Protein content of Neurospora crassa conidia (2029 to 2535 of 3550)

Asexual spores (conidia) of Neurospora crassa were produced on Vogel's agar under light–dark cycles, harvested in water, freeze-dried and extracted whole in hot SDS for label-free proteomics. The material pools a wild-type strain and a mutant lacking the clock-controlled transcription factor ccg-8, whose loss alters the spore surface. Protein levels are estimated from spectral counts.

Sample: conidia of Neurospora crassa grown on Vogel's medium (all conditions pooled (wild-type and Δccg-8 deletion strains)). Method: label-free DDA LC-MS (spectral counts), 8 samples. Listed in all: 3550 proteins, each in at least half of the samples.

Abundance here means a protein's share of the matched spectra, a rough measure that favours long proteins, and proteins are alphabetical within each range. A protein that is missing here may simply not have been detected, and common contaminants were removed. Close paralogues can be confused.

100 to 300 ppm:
gene	name
2E4.130	Regulator of nonsense transcripts 1 homolog
acw-12	Anchored cell wall protein 12
al-3	Geranylgeranyl pyrophosphate synthase
alv-1	5-aminolevulinate synthase, mitochondrial
apg-10	Autophagy-related protein 18
arg-14	Amino-acid acetyltransferase, mitochondrial
atp25	ATPase synthesis protein 25, mitochondrial
B24G3.190	Uncharacterized protein B24G3.190
bio-1	biotin synthase
cao-2	Carotenoid dioxygenase
cia1	Probable cytosolic iron-sulfur protein assembly protein 1
cnb-1	Calcineurin subunit B
COQ5	2-methoxy-6-polyprenyl-1,4-benzoquinol methylase, mitochondrial
COQ7	5-demethoxyubiquinone hydroxylase, mitochondrial
cox-13	Cytochrome c oxidase subunit 12, mitochondrial
cyp-3	Peptidyl-prolyl cis-trans isomerase H
cyt-2	Holocytochrome-c synthase
gal-7	Galactose-1-phosphate uridylyltransferase
gh3-5	beta-glucosidase
gle-1	mRNA export factor GLE1
hH3v	Histone H3-like centromeric protein hH3v
mde-1	Methylthioribulose-1-phosphate dehydratase
mhr1	Large ribosomal subunit protein mL67
mob1-2	Mob1 family protein
mrp17	Small ribosomal subunit protein bS6m
mrpl12	Large ribosomal subunit protein bL12m
mrpl22	Large ribosomal subunit protein uL22m
mrpl37	Large ribosomal subunit protein mL54
mrpl44	Large ribosomal subunit protein mL53
mrpl50	Large ribosomal subunit protein bL9m
mrpl9	Large ribosomal subunit protein uL3m
mrps5	Small ribosomal subunit protein uS5m
msp-41	Pre-mRNA-splicing factor syf1
NCU00042	Selenoprotein domain-containing protein
NCU00059	Pre-rRNA-processing protein RIX1
NCU00088	4-nitrophenylphosphatase
NCU00127	Uncharacterized protein
NCU00166	Isochorismatase domain-containing protein 2A
NCU00168	1-acyl-sn-glycerol-3-phosphate acyltransferase
NCU00240	Amidase domain-containing protein
NCU00251	Calpain catalytic domain-containing protein
NCU00292	Cholinesterase
NCU00295	DUF1760-domain-containing protein
NCU00316	Peroxisomal adenine nucleotide transporter 1
NCU00332	Uncharacterized protein
NCU00486	S-adenosylmethionine-dependent methyltransferase-like protein
NCU00505	Small nuclear ribonucleoprotein Sm D1
NCU00553	Rho GTPase activator
NCU00565	Lipoyl synthase, mitochondrial
NCU00566	Synaptobrevin
NCU00597	Deoxyribose-phosphate aldolase 2
NCU00650	Wdr1p
NCU00722	Amidohydrolase
NCU00812	Exosome complex exonuclease RRP41
NCU00964	MMS19 nucleotide excision repair protein
NCU01112	Lipid binding protein
NCU01127	DUF636 domain-containing protein
NCU01276	N-acetyltransferase 5
NCU01330	SacI domain-containing protein
NCU01339	Alpha/beta-hydrolase
NCU01362	INO80 chromatin remodeling complex
NCU01444	Rheb small monomeric GTPase RhbA
NCU01504	Calcineurin binding protein
NCU01599	Nif-specific regulatory protein
NCU01625	DNA 5'-3' helicase
NCU01655	ER membrane protein complex subunit 7 beta-sandwich domain-containing protein
NCU01777	PSP1 domain-containing protein
NCU01906	GCY protein
NCU01930	U6 snRNP-associated protein Lsm7
NCU02100	Probable lysosomal cobalamin transporter
NCU02147	Ankyrin repeat and zinc finger domain-containing protein 1
NCU02204	SWIB/MDM2 domain-containing protein
NCU02227	Acetylornithine deacetylase
NCU02236	Uncharacterized protein
NCU02396	Sulfhydryl oxidase
NCU02423	Mitoferrin-1
NCU02453	RPEL repeat protein
NCU02491	DNAJ domain-containing protein
NCU02504	DUF1640 domain-containing protein
NCU02539	DNA helicase
NCU02588	Nuclear movement protein nudC
NCU02651	Uncharacterized protein
NCU02661	DNA-directed RNA polymerase subunit
NCU02681	Translocation protein
NCU02724	HLH transcription factor
NCU02750	PH domain-containing protein
NCU02780	U2 small nuclear ribonucleoprotein B
NCU02884	Copper acquisition factor BIM1-like domain-containing protein
NCU02895	MutT/nudix family protein
NCU02901	Fungal N-terminal domain-containing protein
NCU02956	Aspartic proteinase
NCU03083	Uncharacterized protein
NCU03135	COX assembly mitochondrial protein
NCU03155	Mitochondrial pyruvate carrier
NCU03177	Sco1
NCU03226	Y14 protein
NCU03280	NUDIX domain-containing protein
NCU03338	SAP domain-containing protein
NCU03348	Aldehyde dehydrogenase
NCU03439	S-adenosyl-L-methionine-dependent methyltransferase
NCU03605	Amidohydrolase
NCU03682	Endonuclease/exonuclease/phosphatase
NCU03728	Zn(2)-C6 fungal-type domain-containing protein
NCU03781	CobW domain-containing protein
NCU03880	choline-phosphate cytidylyltransferase
NCU03906	BSD domain-containing protein
NCU03946	Polyadenylate-binding protein 2
NCU03952	U3 small nucleolar ribonucleoprotein Mpp10
NCU03995	Oligosaccharyl transferase subunit
NCU04061	Dopa 4,5-dioxygenase
NCU04098	Monothiol glutaredoxin-5
NCU04108	Isoamyl alcohol oxidase
NCU04114	Cytochrome c oxidase subunit 7, mitochondrial
NCU04124	Protein CASP
NCU04155	Exosome component 1
NCU04182	Splicing factor 3b subunit 4
NCU04196	tRNA (adenine(58)-N(1))-methyltransferase catalytic subunit TRM61
NCU04231	Acyl-CoA dehydrogenase
NCU04281	WD-repeat protein pop3
NCU04309	Phosphoribulokinase/uridine kinase
NCU04333	ubiquitinyl hydrolase 1
NCU04339	Ribokinase
NCU04363	Uncharacterized protein
NCU04526	SGNH hydrolase-type esterase domain-containing protein
NCU04578	ATP-dependent Clp protease proteolytic subunit
NCU04613	HAD superfamily hydrolase
NCU04655	Phospholipase/carboxylesterase/thioesterase domain-containing protein
NCU04743	Tubulin-tyrosine ligase
NCU04762	Seipin
NCU04794	Tudor domain-containing protein
NCU04832	2-dehydropantoate 2-reductase
NCU04843	Uncharacterized protein
NCU04943	Protein transport protein BOS1
NCU04959	Secreted glucosidase
NCU04994	Peptide hydrolase
NCU05067	Conserved oligomeric Golgi complex subunit 5
NCU05143	Rds1
NCU05220	ATP synthase subunit F
NCU05254	ribose-phosphate diphosphokinase
NCU05293	Ribosomal RNA-processing protein 8
NCU05343	R3H domain-containing protein
NCU05500	FAD dependent oxidoreductase domain-containing protein
NCU05521	Protein YOP1
NCU05680	Alpha-1,2-mannosyltransferase Kre5
NCU06261	uracil phosphoribosyltransferase
NCU06311	GMP synthase
NCU06370	Synaptobrevin homolog YKT6
NCU06428	Pseudouridine synthase TruD/Pus7
NCU06530	Palmitoyl-protein thioesterase 1
NCU06674	NPCC-domain-containing protein
NCU06751	DUF1000 domain-containing protein
NCU06777	Syntaxin
NCU06790	Peptidyl-tRNA hydrolase
NCU06838	LisH domain-containing protein
NCU06921	mRNA splicing factor
NCU06960	Enoyl-CoA hydratase/carnithine racemase
NCU06966	Rhodanese domain-containing protein
NCU07053	Aldehyde dehydrogenase
NCU07170	Hydantoin racemase
NCU07289	Transcription initiation factor IIB
NCU07298	CAIB/BAIF family enzyme
NCU07310	Uncharacterized protein
NCU07322	Glyoxalase
NCU07528	tRNA pseudouridine synthase 1
NCU07568	HMG box domain-containing protein
NCU07578	Peroxisomal adenine nucleotide transporter 1
NCU07589	Acetyltransferase
NCU07590	Ser/Thr protein phosphatase
NCU07657	DNA mismatch repair protein HSM3 N-terminal domain-containing protein
NCU07725	Chorismate mutase
NCU07885	WD repeat containing protein 82
NCU07935	Caffeine-induced death protein Cid2
NCU07942	Uncharacterized protein
NCU07988	ATPase family AAA domain-containing protein 1
NCU08009	DNA replication licensing factor MCM3
NCU08023	Cytohesin-2
NCU08026	3' exoribonuclease
NCU08094	Dihydrofolate reductase
NCU08124	3-ketosteroid-delta-1-dehydrogenase
NCU08339	Endosomal P24B protein
NCU08362	Chromo domain-containing protein
NCU08363	Mannose-P-dolichol utilization defect 1 protein homolog
NCU08379	Protein transport protein Sec61 subunit beta
NCU08380	Plasma membrane phosphatase required for sodium stress response
NCU08595	Ribosome production factor 2 homolog
NCU08903	H/ACA ribonucleoprotein complex subunit NOP10
NCU08941	Calcium-binding mitochondrial carrier protein Aralar2
NCU08943	3-oxoacyl-(Acyl-carrier-protein) reductase
NCU09062	ELYS-like domain-containing protein
NCU09088	CREG-like beta-barrel domain-containing protein
NCU09128	Symplekin/Pta1 N-terminal domain-containing protein
NCU09216	Dolichyl-diphosphooligosaccharide--protein glycosyltransferase subunit OST2
NCU09243	t-SNARE coiled-coil homology domain-containing protein
NCU09326	Probable beta-glucosidase btgE
NCU09425	Cellobionic acid phosphorylase
NCU09437	U3 small nucleolar RNA-associated protein 22
NCU09534	Glutathione peroxidase
NCU09538	Dipeptidase
NCU09546	Translation initiation factor eIF4E3
NCU09656	Carboxymethylenebutenolidase
NCU09878	DUF3844 domain-containing protein
NCU09880	Small nuclear ribonucleoprotein G
NCU09894	CCAAT-box-binding transcription factor
NCU09933	Ion channel protein
NCU10036	Golgi matrix protein
NCU10059	Streptomycin biosynthesis protein StrI
NCU10351	pyridoxal kinase
NCU10518	General stress response protein Whi2
NCU11146	Aminotransferase
NCU11282	Acyltransferase
NCU11372	NOT2/NOT3/NOT5 C-terminal domain-containing protein
NCU11417	Nucleoside-diphosphate-sugar epimerase
NCU12034	Uncharacterized protein
NCU16374	acylphosphatase
NCU16397	Nuclear polyadenylated RNA-binding protein Nab2
NCU16496	NUDIX family hydrolase
NCU16541	Myb-like domain-containing protein
NCU16676	Uncharacterized protein
NCU17176	Alpha/beta hydrolase
nuo-12	Acyl carrier protein, mitochondrial
nuo11.5	NADH:ubiquinone oxidoreductase 11.5kD subunit
oar1	3-oxoacyl-[acyl-carrier-protein]-reductase
pet123	Small ribosomal subunit protein mS26
pp-2	Protein arginine N-methyltransferase
ppi-5	Peptidyl-prolyl cis-trans isomerase pin4
prk-11	EKC/KEOPS complex subunit BUD32
prp-28	Pre-mRNA-splicing ATP-dependent RNA helicase prp-28
prp-5	Pre-mRNA-processing ATP-dependent RNA helicase prp-5
ras-2	Protein ras-2
rgf1	Rho guanyl nucleotide exchange factor
rho-3	Small Rho-type GTPase
rrg-2	Transcription factor
scon-3	E3 ubiquitin ligase complex SCF subunit scon-3
she-9	Sensitive to high expression protein 9 homolog, mitochondrial
slt-11	Pre-mRNA-splicing factor slt-11
snf5	SWI-SNF complex subunit
ssu-72	RNA polymerase II subunit A C-terminal domain phosphatase ssu-72
stk-1	Serine/threonine-protein kinase bur1
stk-18	Histone acetylase complex subunit Paf400
stk-33	Ubiquinone biosynthesis protein
stk-9	non-specific serine/threonine protein kinase
tim21	Mitochondrial import inner membrane translocase subunit tim21
tim23	Mitochondrial import inner membrane translocase subunit tim23
tim8	Mitochondrial import inner membrane translocase subunit tim8
trp-4	Anthranilate phosphoribosyltransferase
vps27	Vacuolar protein sorting-associated protein 27
vts1	RNA-binding protein VTS1
wc-2	White collar 2 protein

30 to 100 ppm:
symbol	name
ant-1	Protein arginine N-methyltransferase 2
arg-13	Amino-acid transporter arg-13
atp23	Mitochondrial inner membrane protease atp23
B18D24.40	Periodic tryptophan protein 2 homolog
B23L21.190	Probable cytochrome b5
bcp-1	Protein bcp-1
bro-1	Vacuolar protein-sorting protein bro-1
cac-2	Chromatin assembly factor 1 protein
caf-17	Iron-sulfur cluster assembly factor IBA57 homolog, mitochondrial
cbp-4	Assembly factor cbp-4
cbs-1	Trimethyllysine dioxygenase
cdc24	Rho guanyl nucleotide exchange factor
cdc42	Cell division control protein 42 homolog
cot-2	Glucan synthesis regulatory protein
cre-1	DNA-binding protein cre-1
crf6-1	Chromodomain helicase
csn-8	Protein CSN12 homolog
csp-2	CP2 transcription factor
cyt-18	Tyrosine--tRNA ligase, mitochondrial
dbp-3	ATP-dependent RNA helicase dbp-3
dbp-7	ATP-dependent RNA helicase dbp-7
dus-3	tRNA-dihydrouridine(47) synthase [NAD(P)(+)]
EFM5	Protein-lysine N-methyltransferase EFM5
gh10-4	Beta-xylanase
gng-1	Guanine nucleotide-binding protein subunit gamma
gst-3	Glutathione S-transferase
hH2Az	Histone H2A.Z
hym-1	Conidiophore development protein hymA
MED17	Mediator of RNA polymerase II transcription subunit 17
MED18	Mediator of RNA polymerase II transcription subunit 18
MED4	Mediator of RNA polymerase II transcription subunit 4
mek-1	MAP kinase kinase
mek-2	Mitogen activated protein kinase kinase 2
met-5	Homoserine O-acetyltransferase
mrp7	Large ribosomal subunit protein bL27m
mrpl20	Large ribosomal subunit protein mL58
mrpl23	Large ribosomal subunit protein uL13m
mrpl25	Large ribosomal subunit protein mL59
mrpl33	Large ribosomal subunit protein uL30m
mrpl38	Large ribosomal subunit protein uL14m
mrpl51	Large ribosomal subunit protein mL43
mrps17	Small ribosomal subunit protein uS17m
mus-51	ATP-dependent DNA helicase II subunit 1
mus-8	Ubiquitin-conjugating enzyme E2 2
NCU00089	MYND domain-containing protein
NCU00178	RNA polymerase II elongator complex subunit
NCU00183	Protein arginine methyltransferase NDUFAF7
NCU00334	3' exoribonuclease
NCU00348	Pre-mRNA splicing factor
NCU00358	Inositol-pentakisphosphate 2-kinase
NCU00456	Uncharacterized protein
NCU00537	Uncharacterized protein
NCU00584	Thioesterase domain-containing protein
NCU00596	Lipoyltransferase
NCU00696	SH3 domain-containing protein
NCU00868	N-acetyltransferase domain-containing protein
NCU00958	Protein phosphatase
NCU00984	von Willebrand domain-containing protein
NCU01008	U3 small nucleolar ribonucleoprotein IMP3
NCU01068	BAR domain-containing protein
NCU01080	Glucanase B
NCU01109	Conidiation protein 6
NCU01118	SGS-domain-containing protein
NCU01145	Uncharacterized protein
NCU01220	BAG domain-containing protein
NCU01278	Centromere/kinetochore protein zw10
NCU01292	SnoaL-like domain-containing protein
NCU01337	Dihydrofolate synthetase
NCU01340	HD domain-containing protein
NCU01395	WSC domain-containing protein
NCU01549	HOOK N-terminal domain-containing protein
NCU01565	Adhesin domain-containing protein
NCU01595	DDB1- and CUL4-associated factor 13
NCU01657	Cytochrome-c oxidase assembly protein
NCU01703	Aldo-keto reductase
NCU01766	Peroxisomal membrane protein PEX14-like KPWE domain-containing protein
NCU01785	DNA-directed RNA polymerase III subunit RPC9
NCU01854	Vacuolar protein-sorting-associated protein 46
NCU01878	Vesicle-mediated transporter
NCU01916	Mitochondrial carrier protein RIM2
NCU01970	DUF718 domain-containing protein
NCU02055	Uridine nucleosidase Urh1
NCU02099	DUF7732 domain-containing protein
NCU02108	BolA domain-containing protein
NCU02169	Protein cms1
NCU02289	E2 ubiquitin-conjugating enzyme
NCU02328	O-methyltransferase
NCU02353	Ubiquitin thioesterase OTU
NCU02361	Formamidase, variant
NCU02403	Ubiquinone biosynthesis protein
NCU02405	Signal recognition particle subunit SRP14
NCU02497	DNA polymerase V
NCU02565	Protein arginine methyltransferase NDUFAF7
NCU02597	Amidohydrolase-related domain-containing protein
NCU02602	DUF1909-domain-containing protein
NCU02605	DNA-directed RNA polymerase I/II/III subunit 10
NCU02658	GPN-loop GTPase 3
NCU02666	NSDC
NCU02697	Uncharacterized protein
NCU02739	Transcription factor RfeD
NCU02809	Uncharacterized protein
NCU02849	Uncharacterized protein
NCU03066	GTP-binding protein
NCU03073	DNA polymerase epsilon subunit D
NCU03173	HAD superfamily hydrolase
NCU03206	C2H2 finger domain-containing protein
NCU03239	Fms interacting protein
NCU03306	Tubulin-specific chaperone A
NCU03401	Prefoldin subunit 4
NCU03440	AP-2 complex subunit alpha
NCU03596	CRAL/TRIO domain-containing protein
NCU03697	FAD binding domain-containing protein
NCU03741	NAD kinase/ATP NAD kinase
NCU03898	ESCRT-II complex component
NCU04010	[acyl-carrier-protein] S-malonyltransferase
NCU04030	Uncharacterized protein
NCU04072	Catechol dioxygenase
NCU04082	FMC1 protein family
NCU04117	ATP-dependent permease MDL2
NCU04153	Pseudouridine synthase
NCU04246	Aminodeoxychorismate lyase
NCU04302	Ubiquitin carrier protein UBC2
NCU04505	Cell cycle control protein cwf19
NCU04580	Vacuolar protein sorting protein Vps66
NCU04777	PrnX protein
NCU04814	DUF21 and CBS domain-containing protein
NCU04936	UDP-glucose 6-dehydrogenase
NCU05007	Spindle poison sensitivity protein Scp3
NCU05078	protein-L-isoaspartate(D-aspartate) O-methyltransferase
NCU05116	Phosphoglycerate mutase
NCU05161	Alpha/beta hydrolase fold-3 domain-containing protein
NCU05236	Uncharacterized protein
NCU05277	Uncharacterized protein
NCU05422	E3 ubiquitin-protein ligase PEP5
NCU05491	Uncharacterized protein
NCU05523	RNA polymerase II transcription factor B subunit 2
NCU05537	Fumarylacetoacetase
NCU05751	Cellulose-binding protein
NCU05891	Arid/bright domain-containing protein
NCU05895	Calcofluor white hypersensitive protein
NCU05977	Dihydrodipicolinate synthase
NCU05991	3-keto-steroid reductase
NCU05999	Protein farnesyltransferase subunit beta
NCU06008	Uncharacterized protein
NCU06101	Casein kinase substrate phosphoprotein PP28 domain-containing protein
NCU06120	Integral membrane protein
NCU06183	Vacuolar protein sorting protein DigA
NCU06192	Vacuolar protein sorting-associated protein 45
NCU06212	Trafficking protein particle complex subunit 6B
NCU06223	Proteophosphoglycan 5
NCU06243	Nuclear speckle splicing regulatory protein 1 N-terminal domain-containing protein
NCU06275	Peroxin 11C
NCU06372	Ubiquitin carboxyl-terminal hydrolase
NCU06459	Differentiation regulator
NCU06481	DNA ligase
NCU06484	AAA+ ATPase domain-containing protein
NCU06497	Cell division cycle protein 123
NCU06558	D-amino-acid oxidase
NCU06569	AP-3 adaptor complex subunit beta
NCU06588	Uncharacterized protein
NCU06592	HTH CENPB-type domain-containing protein
NCU06767	Replication factor C subunit 1
NCU06787	MRG domain-containing protein
NCU06801	Kynurenine formamidase
NCU06959	PWI domain-containing protein
NCU06997	Gamma interferon inducible lysosomal thiol reductase
NCU07002	THO complex subunit 2
NCU07021	Peptide chain release factor 3
NCU07042	Alcohol dehydrogenase
NCU07060	RING-type E3 ubiquitin transferase
NCU07111	Metallo-beta-lactamase domain-containing protein
NCU07174	SGF29 C-terminal domain-containing protein
NCU07258	Phosphoglycerate mutase
NCU07331	U3 small nucleolar ribonucleoprotein Lcp5
NCU07352	Globin-sensor domain-containing protein
NCU07539	Isopenicillin N synthase-like Fe(2+) 2OG dioxygenase domain-containing protein
NCU07656	DNA-directed RNA polymerase III subunit
NCU07858	DUF498 domain-containing protein
NCU07886	SRP9 domain-containing protein
NCU07893	Chromatin structure-remodeling complex subunit SFH1
NCU07931	Glyoxylate reductase
NCU07956	Pre-rRNA-processing protein PNO1
NCU07972	Translation machinery associated TMA7
NCU08005	NADPH:adrenodoxin oxidoreductase, mitochondrial
NCU08051	Transferase family protein
NCU08121	Ribosome biogenesis regulatory protein
NCU08193	Copper acquisition factor BIM1-like domain-containing protein
NCU08300	Uncharacterized protein
NCU08312	Sec1 family superfamily protein
NCU08323	Bystin
NCU08354	DUF1776-domain-containing protein
NCU08440	N-acetyltransferase domain-containing protein
NCU08553	DNA-directed RNA polymerase subunit
NCU08633	Splicing factor Cactin
NCU08707	Iron sulfur assembly protein
NCU08768	Enoyl reductase (ER) domain-containing protein
NCU08772	Cyclin-dependent protein kinase complex component
NCU09001	poly(A)-specific ribonuclease
NCU09006	Ubiquitin-like 1-activating enzyme E1A
NCU09208	Transcription factor SPT8
NCU09217	Golgi reassembly stacking protein
NCU09222	Uncharacterized protein
NCU09451	DUF1769-domain-containing protein
NCU09517	Squalene/phytoene synthase
NCU09571	tRNA (adenine(58)-N(1))-methyltransferase non-catalytic subunit TRM6
NCU09659	5'-nucleotidase
NCU09699	Histone acetyltransferase Spt10
NCU09703	Alpha-acetolactate decarboxylase
NCU09708	PDCD2 C terminal domain-containing protein
NCU09710	Prenylcysteine lyase
NCU09813	SMT3
NCU09827	SET domain-containing protein
NCU09841	Phosphotyrosine protein phosphatase
NCU10220	Adenylate kinase isoenzyme 6 homolog
NCU10225	Letm1 RBD domain-containing protein
NCU11196	3-hydroxyacyl-CoA dehydrogenase
NCU11222	SART-1 protein
NCU11279	Glutamyl-tRNA synthetase
NCU11291	DUF1993 domain-containing protein
NCU11368	5',5'''-P-1,P-4-tetraphosphate phosphorylase 2
NCU12050	Uncharacterized protein
NCU12114	DDHD domain-containing protein
NCU16377	Oligoribonuclease
NCU16385	Glutaredoxin-like protein
NCU16400	Dynactin subunit
nde-3	NAD(P)H dehydrogenase 3
ndh-3	NADH-ubiquinone oxidoreductase chain 3
nik-2	Two-component histidine kinase CHK-1
nst-5	SIR2 family histone deacetylase
nuo10.4	NADH:ubiquinone oxidoreductase 10.4kD subunit
nuo9.8	NADH dehydrogenase [ubiquinone] 1 alpha subcomplex subunit 1
oct-1	Mitochondrial intermediate peptidase
pam17	Presequence translocated-associated motor subunit pam17, mitochondrial
pdx-3	Glycerol-3-phosphate phosphatase 1
pex-6	Peroxisomal ATPase PEX6
pex1	Peroxisomal ATPase PEX1
pex11	Peroxisomal biogenesis factor
pex14	Peroxisomal membrane protein PEX14
pex7	Peroxin-7
pold-1	DNA polymerase
prk-3	Serine/threonine-protein kinase
pro-4	Glutamate 5-kinase
rho-2	RHO family GTPase Rho2
rnr-2	Ribonucleoside-diphosphate reductase small chain
rpc-82	DNA-directed RNA polymerase III subunit rpc-3
rpn-4	C2H2 transcription factor
rsm18	Small ribosomal subunit protein bS18m
rtt-106	Histone chaperone rtt-106
slu-7	Pre-mRNA-splicing factor slu-7
spb-4	ATP-dependent rRNA helicase spb-4
srdC	Short-chain dehydrogenase srdC
tbg	Tubulin gamma chain
tca-11	Succinate dehydrogenase cytochrome b560 subunit
tob38	Mitochondrial outer membrane protein
trax	TRAX
trf-2	Transcription elongation factor spt4
trx	Thioredoxin
vma-7	V-type proton ATPase subunit F
vvd	Vivid PAS protein VVD